**Homo sapiens KRT6C Keratin, type II cytoskeletal 6C [P48668]**

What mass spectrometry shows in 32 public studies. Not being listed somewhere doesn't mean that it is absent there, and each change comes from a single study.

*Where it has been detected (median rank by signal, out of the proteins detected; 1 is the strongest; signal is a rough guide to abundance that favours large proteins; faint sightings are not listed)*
* gingiva; rank 21 of 1400 (1 study)
* head and neck squamous cell carcinoma tumor; rank 60 of 9200 (1 study)
* melanoma tumor; rank 92 of 2700 (1 study)
* organotypic epidermis; rank 160 of 6700 (1 study)
* melanoma; rank 240 of 7300 (1 study)
* epidermis; rank 92 of 1000 (3 studies, 9 to 100)
* dental plaque (microbial community with Homo sapiens); rank 200 of 2500 (1 study)
* oral squamous cell carcinoma; rank 360 of 4600 (1 study)
* tumor interstitial fluid; rank 280 of 2200 (1 study)
* cervix; rank 140 of 460 (1 study)
* SiHa cells; rank 300 of 1400 (1 study)
* saliva (microbial community with Homo sapiens); rank 280 of 1200 (2 studies, 41 to 520)
* saliva; rank 360 of 900 (3 studies, 30 to 390)
* N/TERT-1 keratinocytes; rank 990 of 6900 (1 study)
* esophagus; rank 580 of 1900 (3 studies, 16 to 1200)
* stratum corneum; rank 810 of 3500 (1 study)
* wound fluid; rank 390 of 750 (1 study)
* skin; rank 630 of 1700 (5 studies, 82 to 2000)
* A431 cells; rank 2500 of 4400 (1 study)
* SCC-25 cells; rank 2200 of 3300 (1 study)

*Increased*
* passage 0 vs day 17 of differentiation, in human induced pluripotent stem cells differentiated into keratinocytes in culture: quantified only in Passage 0 (n=5)

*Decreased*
* 0.22 um filtration vs non-processed, in stimulated whole saliva pooled from healthy adult volunteers: 35-fold (n=3)
* 0.45 um filtration vs non-processed, in stimulated whole saliva pooled from healthy adult volunteers: 43-fold (n=3)

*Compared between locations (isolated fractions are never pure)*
* cultured fibroblasts vs cultured keratinocytes, in Homo sapiens: quantified only in keratinocytes (n=5)